**Mus musculus Pafah1b1, Platelet-activating factor acetylhydrolase IB subunit beta (entries 1 to 240 of 480)**

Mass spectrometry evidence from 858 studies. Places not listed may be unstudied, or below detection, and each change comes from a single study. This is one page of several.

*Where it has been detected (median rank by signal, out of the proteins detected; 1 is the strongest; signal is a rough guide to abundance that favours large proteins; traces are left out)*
• mini-oocytes; no. 150 of 6000 (1 study)
• blood myeloid cells; no. 160 of 6000 (1 study)
• bone marrow inflammatory monocytes; no. 230 of 6700 (1 study)
• late 2-cell embryo; no. 220 of 5200 (2 studies, 170 to 260)
• late 1-cell embryo; no. 230 of 5200 (2 studies, 180 to 280)
• MII oocytes; no. 240 of 5200 (3 studies, 210 to 270)
• cortical neurons (Mus musculus with West Nile virus); no. 270 of 4800 (1 study)
• full-grown oocytes; no. 220 of 3200 (2 studies, 190 to 250)
• pancreatic cancer organoids; no. 290 of 5100 (1 study)
• spermatocytes; no. 350 of 7000 (1 study)
• midbrain; no. 320 of 5100 (1 study)
• round spermatids; no. 350 of 6100 (2 studies, 350 to 360)
• cultured hippocampal neurons; no. 310 of 4400 (1 study)
• primary neurons; no. 330 of 5000 (2 studies, 230 to 430)
• lymph node T cells; no. 390 of 7000 (1 study)
• glomeruli; no. 470 of 9700 (1 study)
• olfactory bulb; no. 290 of 3600 (3 studies, 89 to 2000)
• cortical neurons; no. 340 of 4900 (9 studies, middle half 290 to 430)
• cortico-hippocampal neurons; no. 300 of 3800 (1 study)
• thalamus; no. 360 of 5200 (2 studies, 330 to 400)
• podocytes; no. 380 of 5500 (2 studies, 230 to 520)
• peripheral nerve; no. 280 of 2900 (1 study)
• mast cells; no. 420 of 6600 (1 study)
• 8-cell embryo; no. 230 of 1900 (4 studies, 180 to 260)
• B16 cells; no. 410 of 5600 (1 study)
• NCU10K cells; no. 330 of 3600 (1 study)
• IMG microglial cells; no. 490 of 7700 (2 studies, 450 to 530)
• posterior presomitic mesoderm; no. 480 of 7400 (1 study)
• testis; no. 420 of 5500 (8 studies, middle half 350 to 540)
• tenocytes; no. 450 of 6200 (1 study)
• frontal cortex; no. 380 of 4200 (3 studies, 91 to 760)
• striatum; no. 410 of 4900 (10 studies, middle half 330 to 570)
• cardiac outflow tract; no. 470 of 6200 (1 study)
• anterior presomitic mesoderm; no. 520 of 7500 (1 study)
• lung adenocarcinoma cells; no. 450 of 5500 (1 study)
• somites; no. 520 of 7500 (1 study)
• 4-cell embryo; no. 250 of 1700 (4 studies, 180 to 310)
• lung fibroblasts; no. 510 of 7100 (1 study)
• oocytes; no. 270 of 2000 (9 studies, middle half 240 to 510)
• morula; no. 300 of 2400 (4 studies, 240 to 390)
• prefrontal cortex; no. 460 of 5600 (4 studies, 400 to 610)
• spinal cord macrophages; no. 570 of 8400 (1 study)
• 1-cell embryo; no. 280 of 2000 (2 studies, 270 to 300)
• corpus callosum; no. 450 of 5100 (2 studies, 390 to 520)
• alveolar type 2 cells; no. 390 of 3700 (1 study)
• mixed forebrain culture; no. 370 of 3300 (1 study)
• small cell lung cancer cells; no. 480 of 5700 (1 study)
• sciatic nerve; no. 470 of 5500 (6 studies, 280 to 700)
• head; no. 490 of 5800 (1 study)
• neuroblastoma tumor; no. 590 of 8200 (2 studies, 570 to 620)
• spermatogonia; no. 510 of 5900 (2 studies, 340 to 670)
• 2-cell embryo; no. 280 of 1800 (2 studies, 280 to 290)
• spinal cord neural stem cells; no. 490 of 5400 (1 study)
• cerebral cortex; no. 440 of 4400 (16 studies, middle half 320 to 520)
• ventral tegmental area; no. 380 of 3200 (1 study)
• neocortex; no. 480 of 5100 (1 study)
• lens fiber cells; no. 330 of 2300 (1 study)
• E0771 cells; no. 530 of 6000 (1 study)
• hypothalamus; no. 430 of 3900 (9 studies, middle half 300 to 650)
• reticulocytes; no. 310 of 2000 (1 study)
• brain; no. 460 of 4400 (46 studies, middle half 370 to 580)
• hippocampal neurons; no. 600 of 7300 (2 studies, 280 to 910)
• thoracic aorta; no. 630 of 7900 (1 study)
• hippocampus; no. 460 of 4100 (47 studies, middle half 340 to 590)
• C2C12 cells; no. 560 of 6100 (2 studies, 120 to 1000)
• dorsal root ganglion; no. 640 of 7900 (3 studies, 540 to 870)
• motor cortex; no. 330 of 2100 (1 study)
• cultured microglia; no. 610 of 7000 (1 study)
• iKras PDAC cells; no. 520 of 5100 (1 study)
• subcutaneous adipose tissue; no. 580 of 6200 (2 studies, 530 to 620)
• natural killer cells; no. 500 of 4600 (2 studies, 400 to 600)
• germinal vesicle oocytes; no. 460 of 3800 (2 studies, 320 to 590)
• kidney glomerulus; no. 700 of 8800 (1 study)
• brainstem; no. 530 of 5000 (2 studies, 420 to 640)
• visceral adipose tissue; no. 610 of 6300 (2 studies, 590 to 620)
• blood progenitor cells; no. 700 of 8300 (1 study)
• LLC cells; no. 570 of 5500 (1 study)
• metaphase II oocytes; no. 320 of 1600 (1 study)
• embryo; no. 590 of 5400 (2 studies, 420 to 750)
• embryonic cerebral cortex; no. 630 of 6200 (2 studies)
• Neuro-2a cells; no. 670 of 6900 (3 studies, 620 to 880)
• bone marrow pro/pre-B cells; no. 520 of 4200 (1 study)
• paw skin; no. 680 of 6900 (2 studies, 640 to 720)
• nucleus pulposus; no. 530 of 4300 (1 study)
• thymus; no. 730 of 7800 (3 studies, 370 to 970)
• cortical thymic epithelial cells; no. 450 of 2900 (1 study)
• Hoxb8-derived macrophages; no. 600 of 5100 (2 studies, 420 to 770)
• spinal cord; no. 480 of 3300 (6 studies, 180 to 720)
• ML-1 cells; no. 710 of 7000 (1 study)
• CD4+ T cells; no. 670 of 6100 (9 studies, middle half 590 to 780)
• calvaria; no. 580 of 4600 (1 study)
• astrocytes; no. 710 of 6800 (2 studies, 410 to 1000)
• cytotoxic T cells; no. 700 of 6600 (5 studies, 500 to 840)
• oocytes and preimplantation embryos; no. 440 of 2600 (1 study)
• Th2 cells; no. 740 of 7200 (2 studies, 400 to 1100)
• forearm bone; no. 710 of 6400 (1 study)
• cerebellum; no. 520 of 3500 (12 studies, middle half 430 to 630)
• femur; no. 700 of 6200 (1 study)
• naive CD4+ T cells; no. 520 of 3500 (4 studies, 400 to 770)
• embryo head; no. 760 of 7400 (1 study)
• mesangial cells; no. 530 of 3500 (1 study)
• hepatocellular carcinoma tumor; no. 300 of 1100 (1 study)
• cancer-associated fibroblasts; no. 670 of 5500 (1 study)
• neural progenitor cells; no. 440 of 2400 (3 studies, 310 to 1200)
• cortex; no. 530 of 3400 (4 studies, 450 to 1400)
• small intestine; no. 710 of 6000 (2 studies, 540 to 880)
• blood basophils; no. 560 of 3700 (1 study)
• activated B cells; no. 820 of 7800 (2 studies, 500 to 1100)
• muscle; no. 550 of 3500 (2 studies, 410 to 680)
• cortical cultures (Mus musculus with Human alphaherpesvirus 1); no. 590 of 4100 (1 study)
• spleen B cells; no. 710 of 5900 (2 studies, 660 to 760)
• macrophages; no. 690 of 5500 (2 studies, 440 to 940)
• glomerular endothelial cells; no. 590 of 4000 (1 study)
• mammary tumor cells; no. 490 of 2800 (2 studies, 470 to 510)
• MEF cells; no. 670 of 5100 (1 study)
• preMegE bone marrow progenitors; no. 620 of 4200 (1 study)
• liver endothelial cells; no. 610 of 4100 (1 study)
• pelvis; no. 750 of 6100 (1 study)
• neural stem cells; no. 580 of 3600 (4 studies, 220 to 1200)
• pericytes; no. 690 of 5000 (1 study)
• neural retina; no. 770 of 6200 (2 studies)
• MH22a cells; no. 780 of 6300 (1 study)
• CD8+ T cells; no. 790 of 6500 (15 studies, middle half 660 to 930)
• gonadal adipose tissue; no. 790 of 6400 (1 study)
• cortical astrocytes; no. 620 of 3900 (2 studies, 540 to 700)
• cortical cultures; no. 650 of 4200 (1 study)
• lung neutrophils; no. 630 of 4000 (2 studies, 510 to 760)
• forebrain; no. 690 of 4700 (2 studies, 620 to 760)
• spleen; no. 780 of 6100 (13 studies, middle half 700 to 990)
• lens; no. 560 of 3100 (2 studies, 440 to 680)
• medial prefrontal cortex; no. 500 of 2400 (1 study)
• peritoneal mast cells; no. 710 of 4700 (1 study)
• T cells; no. 740 of 5100 (4 studies, 620 to 920)
• retinal progenitor cells; no. 720 of 4700 (1 study)
• spleen T cells; no. 600 of 3300 (1 study)
• medial forebrain bundle; no. 400 of 1500 (1 study)
• quadriceps muscle; no. 590 of 3100 (3 studies, 420 to 1100)
• peritoneal macrophages; no. 870 of 6800 (1 study)
• pancreatic islets; no. 800 of 5700 (6 studies, 420 to 1300)
• calvarial osteoblasts; no. 740 of 4800 (1 study)
• large intestine; no. 900 of 7300 (1 study)
• diaphragm; no. 830 of 6100 (1 study)
• cerebral microvessels; no. 510 of 2300 (1 study)
• rectus femoris muscle; no. 550 of 2700 (1 study)
• pluripotent stem cells; no. 900 of 7000 (1 study)
• MutuDC cells; no. 870 of 6400 (1 study)
• retina; no. 660 of 3800 (14 studies, middle half 580 to 720)
• CLU177 cells; no. 700 of 4100 (1 study)
• ventral mesencephalon; no. 420 of 1500 (1 study)
• naive CD8+ T cells; no. 750 of 4700 (2 studies, 590 to 900)
• suprachiasmatic nucleus; no. 420 of 1500 (1 study)
• amniotic fluid; no. 250 of 530 (1 study)
• caudate putamen; no. 420 of 1500 (1 study)
• bone marrow-derived macrophages (Mus musculus with Mycobacterium avium); no. 520 of 2100 (1 study)
• liver sinusoidal endothelial cells; no. 900 of 6500 (1 study)
• preCFU-E bone marrow progenitors; no. 750 of 4400 (1 study)
• NIH-3T3 cells; no. 760 of 4600 (8 studies, middle half 650 to 950)
• lung; no. 800 of 5000 (21 studies, middle half 640 to 940)
• nucleus accumbens; no. 470 of 1700 (4 studies, 380 to 560)
• RAW264.7 cells (Mus musculus with Streptococcus suis); no. 600 of 2800 (1 study)
• Ba/F3 cells; no. 790 of 4900 (3 studies, 770 to 950)
• lung tumor-derived cells; no. 480 of 1800 (1 study)
• bEnd.3 cells; no. 830 of 5300 (2 studies, 740 to 930)
• pre-B cells; no. 630 of 3000 (2 studies, 410 to 850)
• skin fibroblasts; no. 840 of 5400 (1 study)
• right atrium; no. 860 of 5500 (2 studies, 800 to 910)
• spinal cord stem cell cultures; no. 810 of 4900 (1 study)
• MPC3 cells; no. 580 of 2500 (1 study)
• BV-2 cells; no. 910 of 6000 (5 studies, 620 to 1000)
• lung tumor; no. 830 of 5000 (2 studies, 500 to 1200)
• preosteoclasts; no. 880 of 5600 (1 study)
• epididymal white adipose tissue; no. 820 of 4800 (5 studies, 660 to 1000)
• blastocyst; no. 760 of 4200 (5 studies, 490 to 1100)
• embryonic fibroblasts; no. 820 of 4800 (26 studies, middle half 570 to 970)
• cecal submucosal edema; no. 540 of 2100 (1 study)
• stomach; no. 1000 of 7700 (3 studies, 810 to 1100)
• activated splenocytes; no. 850 of 5000 (1 study)
• peritoneal exudate cells; no. 820 of 4700 (1 study)
• saliva; no. 620 of 2700 (1 study)
• lineage-negative bone marrow cells; no. 760 of 4000 (1 study)
• left atrium; no. 870 of 5300 (2 studies, 870 to 880)
• T-cell blasts; no. 780 of 4100 (1 study)
• ovary; no. 1000 of 6900 (2 studies, 880 to 1100)
• bone marrow-derived macrophages; no. 730 of 3600 (13 studies, middle half 650 to 1100)
• B16-F10 cells; no. 1100 of 7400 (1 study)
• cortical projection neurons; no. 470 of 1400 (1 study)
• forebrain excitatory neurons; no. 860 of 4700 (1 study)
• activated T cells; no. 600 of 2300 (1 study)
• AML cells; no. 950 of 5600 (1 study)
• GT1-7 cells; no. 780 of 3700 (1 study)
• bone marrow; no. 850 of 4400 (4 studies, 720 to 1300)
• muscle stem cells; no. 980 of 5900 (2 studies, 820 to 1200)
• N9 microglia; no. 1000 of 6300 (1 study)
• fibroblasts; no. 1000 of 6400 (2 studies, 1000 to 1100)
• subcutaneous white adipose tissue; no. 1000 of 6100 (3 studies, 810 to 2000)
• bone marrow monocytes; no. 840 of 4100 (1 study)
• LM3 cells; no. 990 of 5800 (1 study)
• microglia; no. 980 of 5600 (10 studies, middle half 750 to 1200)
• Purkinje cells; no. 680 of 2600 (1 study)
• pancreatic cancer cells; no. 1100 of 7100 (1 study)
• adipose tissue; no. 1100 of 6500 (1 study)
• rod photoreceptors; no. 440 of 1100 (1 study)
• hepatoma cells; no. 1300 of 8600 (1 study)
• gonadal white adipocytes; no. 1200 of 7600 (1 study)
• AML12 cells; no. 870 of 4100 (3 studies, 570 to 1000)
• hematopoietic progenitor cells; no. 1100 of 6600 (1 study)
• gastrocnemius muscle; no. 800 of 3400 (5 studies, 610 to 1100)
• primary myoblasts; no. 980 of 5000 (2 studies, 640 to 1300)
• cardiomyocytes; no. 870 of 3900 (2 studies, 630 to 1100)
• gastruloids; no. 980 of 5000 (1 study)
• hepatocytes; no. 1100 of 6600 (3 studies, 780 to 3300)
• leukemia stem cells; no. 1100 of 6100 (2 studies, 860 to 1300)
• heart left ventricle; no. 750 of 2900 (7 studies, 480 to 940)
• intestine; no. 1100 of 6000 (4 studies, 380 to 1700)
• small intestine epithelium; no. 910 of 4200 (2 studies, 350 to 1500)
• tail tendon; no. 680 of 2300 (1 study)
• J774A.1 cells (Mus musculus with Mycobacterium smegmatis); no. 290 of 430 (1 study)
• heart; no. 860 of 3700 (32 studies, middle half 670 to 1000)
• kidney; no. 1000 of 5100 (26 studies, middle half 890 to 1200)
• right ventricle; no. 1000 of 4800 (4 studies, 720 to 1200)
• abscess interface (Mus musculus with Staphylococcus aureus); no. 680 of 2200 (1 study)
• reprogrammed hepatocytes; no. 900 of 3800 (1 study)
• skeletal muscle; no. 840 of 3300 (15 studies, middle half 750 to 1100)
• left ventricle; no. 1000 of 4700 (6 studies, 750 to 1700)
• kidney tubules; no. 1100 of 6100 (2 studies, 1100 to 1200)
• back skin dermis; no. 640 of 1900 (1 study)
• extensor digitorum longus muscle; no. 870 of 3400 (2 studies, 690 to 1000)
• γδT17 cells; no. 1200 of 6100 (1 study)
• immortalized macrophages; no. 880 of 3400 (2 studies, 780 to 980)
• osteoclasts; no. 880 of 3400 (1 study)
• splenic red pulp macrophages; no. 1200 of 6400 (1 study)
• Paneth cells (Mus musculus with Salmonella enterica); no. 1000 of 4600 (1 study)
• alveolar macrophages; no. 970 of 4000 (1 study)
• bone marrow neutrophils; no. 970 of 4000 (3 studies, 510 to 1200)
• activated CD4+ T cells; no. 1000 of 4600 (2 studies, 950 to 1100)
• muscle satellite cells; no. 810 of 2700 (1 study)
• ear dermis; no. 690 of 2000 (1 study)
• Th17 cells; no. 1100 of 4600 (2 studies, 950 to 1200)
• jejunum; no. 1100 of 4500 (4 studies, 550 to 1500)
• tendon; no. 750 of 2300 (1 study)